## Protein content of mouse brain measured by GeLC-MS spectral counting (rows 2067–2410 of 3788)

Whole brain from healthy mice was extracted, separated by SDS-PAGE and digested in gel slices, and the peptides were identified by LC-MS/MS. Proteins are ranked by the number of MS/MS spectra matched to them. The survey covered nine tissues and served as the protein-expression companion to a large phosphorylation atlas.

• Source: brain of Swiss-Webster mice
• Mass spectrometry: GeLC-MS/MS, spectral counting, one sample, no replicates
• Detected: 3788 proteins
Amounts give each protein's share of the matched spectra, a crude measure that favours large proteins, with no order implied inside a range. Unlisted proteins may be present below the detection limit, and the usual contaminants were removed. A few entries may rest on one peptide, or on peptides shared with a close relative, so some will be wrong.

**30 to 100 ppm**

| gene name | protein |
| --- | --- |
| 0610011F06Rik | UPF0585 protein C16orf13 homolog |
| 2010309E21Rik | Protein FAM136A |
| 2310001A20Rik | Adipocyte plasma membrane-associated protein |
| 2310061I04Rik | hypothetical protein LOC69662 |
| 2610018G03Rik | Serine/threonine-protein kinase MST4 |
| 2610029I01Rik | hypothetical protein LOC77032 |
| 2610034B18Rik | UPF0552 protein C15orf38 homolog |
| 2810407C02Rik | Selenoprotein T |
| 6720456B07Rik | Probable protein BRICK1 |
| 8430419L09Rik | Uncharacterized protein KIAA1467 |
| A230051G13Rik | Putative transferase C1orf69 homolog, mitochondrial |
| Abca1 | Phospholipid-transporting ATPase ABCA1 |
| Acadm | Medium-chain specific acyl-CoA dehydrogenase, mitochondrial |
| Acads | Short-chain specific acyl-CoA dehydrogenase, mitochondrial |
| Acap2 | Arf-GAP with coiled-coil, ANK repeat and PH domain-containing protein 2 |
| Acbd3 | Golgi resident protein GCP60 |
| Acbd6 | Acyl-CoA-binding domain-containing protein 6 |
| Acy1 | Aminoacylase-1 |
| Acyp1 | Acylphosphatase-1 |
| Acyp2 | Acylphosphatase-2 |
| Adcy6 | Adenylate cyclase type 6 |
| Adi1 | Acireductone dioxygenase |
| Agap1 | Arf-GAP with GTPase, ANK repeat and PH domain-containing protein 1 |
| Agfg1 | Arf-GAP domain and FG repeat-containing protein 1 |
| Agk | Acylglycerol kinase, mitochondrial |
| Ahsg | Alpha-2-HS-glycoprotein |
| AI837181 | basophilic leukemia expressed protein BLES03 |
| Aip | AH receptor-interacting protein |
| Aplp1 | Amyloid beta precursor like protein 1 |
| Ard1b | N-terminal acetyltransferase complex ARD1 subunit homolog B |
| Arhgap26 | Rho GTPase-activating protein 26 |
| Arl2 | ADP-ribosylation factor-like protein 2 |
| Armc10 | Armadillo repeat-containing protein 10 |
| Asl | Argininosuccinate lyase |
| Aspscr1 | Tether containing UBX domain for GLUT4 |
| Ass1 | Argininosuccinate synthase |
| Atad3a | ATPase family AAA domain-containing protein 3A |
| Atl2 | Atlastin-2 |
| Atl3 | Atlastin-3 |
| Atp5s | ATP synthase subunit s, mitochondrial |
| AW549877 | UPF0600 protein C5orf51 homolog |
| Baiap2 | BAR/IMD domain-containing adapter protein 2 |
| Baiap3 | BAI1-associated protein 3 |
| Bat5 | Protein BAT5 |
| BC059842 | Novel protein |
| Bckdhb | 2-oxoisovalerate dehydrogenase subunit beta, mitochondrial |
| Bpgm | Bisphosphoglycerate mutase |
| Bri3bp | BRI3-binding protein |
| Brp44l | Brain protein 44-like protein |
| Bzw1 | eIF5-mimic protein 2 |
| C630004H02Rik | UPF0663 transmembrane protein C17orf28 homolog |
| Camk1d | Calcium/calmodulin-dependent protein kinase type 1D |
| Camk2b | Calcium/calmodulin-dependent protein kinase type II subunit beta |
| Capn1 | Calpain-1 catalytic subunit |
| Car1 | Carbonic anhydrase 1 |
| Carhsp1 | Calcium-regulated heat stable protein 1 |
| Ccdc136 | Coiled-coil domain-containing protein 136 |
| Ccdc93 | Coiled-coil domain-containing protein 93 |
| Cd99l2 | CD99 antigen-like protein 2 |
| Cdv3 | Protein CDV3 |
| Chmp2a | Charged multivesicular body protein 2a |
| Chmp5 | Charged multivesicular body protein 5 |
| Clint1 | Clathrin interactor 1 |
| Cmas | N-acylneuraminate cytidylyltransferase |
| Cmpk2 | UMP-CMP kinase 2, mitochondrial |
| Cmtm5 | CKLF-like MARVEL transmembrane domain-containing protein 5 |
| Cnpy2 | Protein canopy homolog 2 |
| Cntd1 | Cyclin N-terminal domain-containing protein 1 |
| Commd5 | COMM domain-containing protein 5 |
| Cope | Coatomer subunit epsilon |
| Copg2 | Coatomer subunit gamma-2 |
| COX1 | Cytochrome c oxidase subunit 1 |
| Cpamd8 | Murinoglobulin-2 |
| Cpne4 | Copine-4 |
| Cpt1c | Palmitoyl thioesterase CPT1C |
| Crat | Carnitine O-acetyltransferase |
| Ctbp1 | C-terminal-binding protein 1 |
| D16H22S680E | Ser/Thr-rich protein T10 in DGCR region |
| Daam1 | Disheveled-associated activator of morphogenesis 1 |
| Dag1 | Dystroglycan 1 |
| Dbc1 | Deleted in bladder cancer protein 1 homolog |
| Dbi | Acyl-CoA-binding protein |
| Dcc | Netrin receptor DCC |
| Ddhd1 | Phospholipase DDHD1 |
| Ddost | Dolichyl-diphosphooligosaccharide--protein glycosyltransferase 48 kDa subunit |
| Dennd4a | hypothetical protein LOC102442 |
| Dgkb | Diacylglycerol kinase beta |
| Dgkd | Diacylglycerol kinase delta |
| Dgke | Diacylglycerol kinase epsilon |
| Dgkq | Diacylglycerol kinase theta |
| Dgkz | Diacylglycerol kinase zeta |
| Dis3l2 | DIS3-like exonuclease 2 |
| Dnajb11 | DnaJ homolog subfamily B member 11 |
| Dnajb4 | DnaJ homolog subfamily B member 4 |
| Dnajc7 | DnaJ homolog subfamily C member 7 |
| Dnajc8 | DnaJ homolog subfamily C member 8 |
| Dpm1 | Dolichol-phosphate mannosyltransferase subunit 1 |
| Eef1e1 | Eukaryotic translation elongation factor 1 epsilon-1 |
| Eif1 | Eukaryotic translation initiation factor 1 |
| Eif1a | Eukaryotic translation initiation factor 1A |
| Eif2b5 | Translation initiation factor eIF2B subunit epsilon |
| Eif2s2 | Eukaryotic translation initiation factor 2 subunit 2 |
| Eif3d | Eukaryotic translation initiation factor 3 subunit D |
| Eif3g | Eukaryotic translation initiation factor 3 subunit G |
| Eif3k | Eukaryotic translation initiation factor 3 subunit K |
| Elfn2 | Protein phosphatase 1 regulatory subunit 29 |
| Elmo1 | Engulfment and cell motility protein 1 |
| Eml2 | Echinoderm microtubule-associated protein-like 2 |
| Endog | Endonuclease G, mitochondrial |
| Enpp5 | Ectonucleotide pyrophosphatase/phosphodiesterase family member 5 |
| Ep300 | Histone acetyltransferase p300 |
| Epb4.1 | Protein 4.1 |
| Es1 | Liver carboxylesterase N |
| Ethe1 | Persulfide dioxygenase ETHE1, mitochondrial |
| Evi5l | ecotropic viral integration site 5 like |
| Exoc6b | Exocyst complex component 6B |
| Fah | Fumarylacetoacetase |
| Fam108b | Abhydrolase domain-containing protein FAM108B1 |
| Fam125b | Multivesicular body subunit 12B |
| Fam54b | Protein FAM54B |
| Fam82b | Regulator of microtubule dynamics protein 1 |
| Fbxo6 | F-box only protein 6 |
| Fdx1l | Adrenodoxin-like protein, mitochondrial |
| Fgb | Fibrinogen beta chain |
| Fhit | Bis(5'-adenosyl)-triphosphatase |
| Fundc2 | FUN14 domain-containing protein 2 |
| Fxyd6 | FXYD domain-containing ion transport regulator 6 |
| Galk1 | Galactokinase |
| Gba2 | Non-lysosomal glucosylceramidase |
| Gcsh | Glycine cleavage system H protein, mitochondrial |
| Gfap | Glial fibrillary acidic protein |
| Ggct | Gamma-glutamylcyclotransferase |
| Gm10132 | 60S ribosomal protein L23a |
| Gm10159 | 40S ribosomal protein S13 |
| Gm13671 | 39S ribosomal protein L23, mitochondrial |
| Gm3244 | NADH dehydrogenase [ubiquinone] 1 beta subcomplex subunit 4 |
| Gm5121 | similar to ribosomal protein S8 isoform 1 |
| Gm5457 | hypothetical protein |
| Gm5900 | Mitogen-activated protein kinase scaffold protein 1 |
| Gm6654 | similar to ribosomal protein S26 |
| Gm6776 | similar to leucine zipper transcription factor-like 1 |
| Gm6851 | Peptidyl-prolyl cis-trans isomerase NIMA-interacting 4 |
| Gm7263 | similar to Rps15a protein |
| Gm9781 | Eukaryotic translation initiation factor 3 subunit J |
| Gm9835 | similar to Chain A, Crystal Structure Of Glia Maturation Factor-Gamma (Gmfg) From Mus Musculus At 1.50 A Resolution |
| Gnb3 | Guanine nucleotide-binding protein G(I)/G(S)/G(T) subunit beta-3 |
| Gpr37l1 | G-protein coupled receptor 37-like 1 |
| Gprin3 | G protein-regulated inducer of neurite outgrowth 3 |
| Gramd1b | Protein Aster-B |
| Gria3 | Glutamate receptor 3 |
| Grit | Rho/Cdc42/Rac GTPase-activating protein RICS |
| Gss | Glutathione synthetase |
| Gtpbp1 | GTP-binding protein 1 |
| Hdac11 | Histone deacetylase 11 |
| Hectd3 | E3 ubiquitin-protein ligase HECTD3 |
| Herc4 | Probable E3 ubiquitin-protein ligase HERC4 |
| Hexb | Beta-hexosaminidase subunit beta |
| Hint2 | Adenosine 5'-monophosphoramidase HINT2 |
| Hint3 | Adenosine 5'-monophosphoramidase HINT3 |
| Hmgb1-rs18 |  |
| Hmgb1l |  |
| Hnrnpa3 | Heterogeneous nuclear ribonucleoprotein A3 |
| Homer3 | Homer protein homolog 3 |
| Iqsec3 | IQ motif and SEC7 domain-containing protein 3 |
| Jam3 | Junctional adhesion molecule C |
| Kif3a | Kinesin-like protein KIF3A |
| Kif3b | Kinesin-like protein KIF3B |
| Kifap3 | Kinesin-associated protein 3 |
| Kpna1 | Importin subunit alpha-5 |
| Lcp1 | Plastin-2 |
| Lgmn | Legumain |
| Lmtk3 | Serine/threonine-protein kinase LMTK3 |
| LOC100039215 | Translin-associated protein X |
| LOC100044842 | Cyclin-Y |
| LOC100044843 | UPF0518 protein FAM160B1 |
| LOC100048123 | RAC-beta serine/threonine-protein kinase |
| Lrrc16a | Leucine-rich repeat-containing protein 16A |
| Lrrc4b | Leucine-rich repeat-containing protein 4B |
| Lsm4 | U6 snRNA-associated Sm-like protein LSm4 |
| Lsm8 | U6 snRNA-associated Sm-like protein LSm8 |
| Lyplal1 | Lysophospholipase-like protein 1 |
| M6pr | Cation-dependent mannose-6-phosphate receptor |
| Magi1 | Membrane-associated guanylate kinase, WW and PDZ domain-containing protein 1 |
| Map1lc3a | Microtubule-associated protein 1 light chain 3 alpha |
| Map6d1 | MAP6 domain-containing protein 1 |
| Mapk10 | Mitogen-activated protein kinase 10 |
| Mapk9 | Mitogen-activated protein kinase 9 |
| Mat2b | Methionine adenosyltransferase 2 subunit beta |
| Mcam | Cell surface glycoprotein MUC18 |
| Mcts2 | Malignant T-cell-amplified sequence 2 |
| Mlec | Malectin |
| Mmab | Corrinoid adenosyltransferase MMAB |
| Mrpl19 | Large ribosomal subunit protein bL19m |
| Mrpl21 | Large ribosomal subunit protein bL21m |
| Mrpl24 | Large ribosomal subunit protein uL24m |
| Mrpl40 | Large ribosomal subunit protein mL40 |
| Mrpl41 | Large ribosomal subunit protein mL41 |
| Mrpl46 | Large ribosomal subunit protein mL46 |
| Mrps23 | Small ribosomal subunit protein mS23 |
| Mvk | Mevalonate kinase |
| Naca | Nascent polypeptide-associated complex subunit alpha, muscle-specific form |
| Nagk | N-acetyl-D-glucosamine kinase |
| Nav1 | Neuron navigator 1 |
| Ndufa2 | NADH dehydrogenase [ubiquinone] 1 alpha subcomplex subunit 2 |
| Ndufa3 | NADH dehydrogenase [ubiquinone] 1 alpha subcomplex subunit 3 |
| Ndufa6 | NADH dehydrogenase [ubiquinone] 1 alpha subcomplex subunit 6 |
| Ndufa7 | NADH dehydrogenase [ubiquinone] 1 alpha subcomplex subunit 7 |
| Ndufab1 | Acyl carrier protein, mitochondrial |
| Ndufaf3 | NADH dehydrogenase [ubiquinone] 1 alpha subcomplex assembly factor 3 |
| Nhlrc2 | NHL repeat-containing protein 2 |
| Nova2 | RNA-binding protein Nova-2 |
| Npc2 | NPC intracellular cholesterol transporter 2 |
| Npm1 | Nucleophosmin |
| Nt5c3 | Cytosolic 5'-nucleotidase 3 |
| Ntrk3 | NT-3 growth factor receptor |
| Nudt10 | Diphosphoinositol polyphosphate phosphohydrolase 3-alpha |
| Numbl | Numb-like protein |
| Nup205 | nucleoporin 205 |
| Ogfr | Opioid growth factor receptor |
| P2ry12 | P2Y purinoceptor 12 |
| Pcdh7 | protocadherin 7 isoform 1 |
| Pcnp | PEST proteolytic signal-containing nuclear protein |
| Pcsk1n | ProSAAS |
| Pde6d | Retinal rod rhodopsin-sensitive cGMP 3',5'-cyclic phosphodiesterase subunit delta |
| Pdk2 | [Pyruvate dehydrogenase (acetyl-transferring)] kinase isozyme 2, mitochondrial |
| Pfdn2 | Prefoldin subunit 2 |
| Pgm3 | Phosphoacetylglucosamine mutase |
| Pik3c3 | Phosphatidylinositol 3-kinase catalytic subunit type 3 |
| Pip4k2a | Phosphatidylinositol 5-phosphate 4-kinase type-2 alpha |
| Pip4k2c | Phosphatidylinositol 5-phosphate 4-kinase type-2 gamma |
| Plcb3 | 1-phosphatidylinositol 4,5-bisphosphate phosphodiesterase beta-3 |
| Plcd1 | 1-phosphatidylinositol 4,5-bisphosphate phosphodiesterase delta-1 |
| Plcxd3 | PI-PLC X domain-containing protein 3 |
| Ppfia4 | Liprin-alpha 4 |
| Ppif | Peptidyl-prolyl cis-trans isomerase F, mitochondrial |
| Ppm1b | Protein phosphatase 1B |
| Ppm1f | Protein phosphatase 1F |
| Ppp1r11 | E3 ubiquitin-protein ligase PPP1R11 |
| Ppp1r13b | Apoptosis-stimulating of p53 protein 1 |
| Ppp1r1a | Protein phosphatase 1 regulatory subunit 1A |
| Prkar1a | cAMP-dependent protein kinase type I-alpha regulatory subunit |
| Prnp | Major prion protein |
| Psmd5 | 26S proteasome non-ATPase regulatory subunit 5 |
| Psmf1 | Proteasome inhibitor PI31 subunit |
| Psph | Phosphoserine phosphatase |
| Ptgr2 | Prostaglandin reductase 2 |
| Ptpn9 | Tyrosine-protein phosphatase non-receptor type 9 |
| Pvrl1 | Poliovirus receptor-related protein 1 |
| Pycrl | Pyrroline-5-carboxylate reductase 3 |
| Rab8b | Ras-related protein Rab-8B |
| Rabgap1l | Rab GTPase-activating protein 1-like |
| Rala | Ras-related protein Ral-A |
| Ranbp6 | Ran-binding protein 6 |
| Rap2a | Ras-related protein Rap-2a |
| Rgs7bp | Regulator of G-protein signaling 7-binding protein |
| Rheb | GTP-binding protein Rheb |
| Rhoa | Transforming protein RhoA |
| Rltpr | Leucine-rich repeat-containing protein 16C |
| Rnf123 | E3 ubiquitin-protein ligase RNF123 |
| Rnf214 | RING finger protein 214 |
| Rpl13a | Large ribosomal subunit protein uL13 |
| Rpl18a | Large ribosomal subunit protein eL20 |
| Rpl30 | Large ribosomal subunit protein eL30 |
| Rpl4 | Large ribosomal subunit protein uL4 |
| Rps10 | Small ribosomal subunit protein eS10 |
| Rps15 | Small ribosomal subunit protein uS19 |
| Rps20 | Small ribosomal subunit protein uS10 |
| Rqcd1 | Cell differentiation protein RCD1 homolog |
| Rtn4ip1 | NAD(P)H oxidoreductase RTN4IP1, mitochondrial |
| S100a1 | Protein S100-A1 |
| Sardh | Sarcosine dehydrogenase, mitochondrial |
| Sarm1 | NAD(+) hydrolase SARM1 |
| Sbno1 | Protein strawberry notch homolog 1 |
| Scg5 | Neuroendocrine protein 7B2 |
| Scyl1 | N-terminal kinase-like protein |
| Selm | Selenoprotein M |
| Sephs1 | Selenide, water dikinase 1 |
| Sez6l | Seizure 6-like protein |
| Sf1 | Splicing factor 1 |
| Sf3b2 | Splicing factor 3B subunit 2 |
| Sgtb | Small glutamine-rich tetratricopeptide repeat-containing protein beta |
| Sh3bgrl2 | SH3 domain-binding glutamic acid-rich-like protein 2 |
| Sh3bgrl3 | SH3 domain-binding glutamic acid-rich-like protein 3 |
| Sh3gl3 | Endophilin-A3 |
| Shisa4 | Protein shisa-4 |
| Shmt2 | Serine hydroxymethyltransferase, mitochondrial |
| Sirt5 | NAD-dependent protein deacylase sirtuin-5, mitochondrial |
| Slc12a2 | Solute carrier family 12 member 2 |
| Slc1a6 | Excitatory amino acid transporter 4 |
| Slc25a1 | Tricarboxylate transport protein, mitochondrial |
| Slc30a3 | Probable proton-coupled zinc antiporter SLC30A3 |
| Slc6a19 | Sodium-dependent neutral amino acid transporter B(0)AT1 |
| Smap1 | Stromal membrane-associated protein 1 |
| Snap23 | Synaptosomal-associated protein 23 |
| Snrpd2 | Small nuclear ribonucleoprotein Sm D2 |
| Snta1 | Alpha-1-syntrophin |
| Snx4 | Sorting nexin-4 |
| Sort1 | Sortilin |
| Srrt | Serrate RNA effector molecule homolog |
| Sssca1 | Sjoegren syndrome/scleroderma autoantigen 1 homolog |
| Stim1 | Stromal interaction molecule 1 |
| Stx16 | Syntaxin-16 |
| Stx8 | Syntaxin-8 |
| Stxbp6 | Syntaxin-binding protein 6 |
| Surf4 | Surfeit locus protein 4 |
| Syncrip | Heterogeneous nuclear ribonucleoprotein Q |
| Syngap1 | Ras/Rap GTPase-activating protein SynGAP |
| Tbcc | Tubulin-specific chaperone C |
| Tceal5 | Transcription elongation factor A protein-like 5 |
| Timm44 | Mitochondrial import inner membrane translocase subunit TIM44 |
| Timm9 | Mitochondrial import inner membrane translocase subunit Tim9 |
| Tmem33 | Transmembrane protein 33 |
| Tmem35 | Transmembrane protein 35 |
| Tmx3 | Protein disulfide-isomerase TMX3 |
| Tmx4 | Thioredoxin-related transmembrane protein 4 |
| Tpmt | Thiopurine S-methyltransferase |
| Trappc1 | Trafficking protein particle complex subunit 1 |
| Trappc10 | Trafficking protein particle complex subunit 10 |
| Trappc6b | Trafficking protein particle complex subunit 6B |
| Trim32 | E3 ubiquitin-protein ligase TRIM32 |
| Trip12 | E3 ubiquitin-protein ligase TRIP12 |
| Trnt1 | CCA tRNA nucleotidyltransferase 1, mitochondrial |
| Trove2 | 60 kDa SS-A/Ro ribonucleoprotein |
| Tsg101 | Tumor susceptibility gene 101 protein |
| Tsta3 | GDP-L-fucose synthetase |
| Tubgcp2 | Gamma-tubulin complex component 2 |
| Txn2 | Thioredoxin, mitochondrial |
| Uba5 | Ubiquitin-like modifier-activating enzyme 5 |
| Ube2g1 | Ubiquitin-conjugating enzyme E2 G1 |
| Ubfd1 | Ubiquitin domain-containing protein UBFD1 |
| Ubl3 | Ubiquitin-like protein 3 |
| Ubr2 | E3 ubiquitin-protein ligase UBR2 |
| Ubxn1 | UBX domain-containing protein 1 |
| Ufd1l | Putative uncharacterized protein |
| Unc119 | Protein unc-119 homolog A |
| Uqcc | Ubiquinol-cytochrome c reductase complex chaperone CBP3 homolog |
| Uros | Uroporphyrinogen-III synthase |
| Vars2 | Valine--tRNA ligase, mitochondrial |
| Vps52 | Vacuolar protein sorting-associated protein 52 homolog |
| Vti1b | Vesicle transport through interaction with t-SNAREs homolog 1B |
| Wdr45l | WD repeat domain phosphoinositide-interacting protein 3 |
| Wdr48 | WD repeat-containing protein 48 |
| Wnk3 | Serine/threonine-protein kinase WNK3 |
| Zyg11b | Protein zyg-11 homolog B |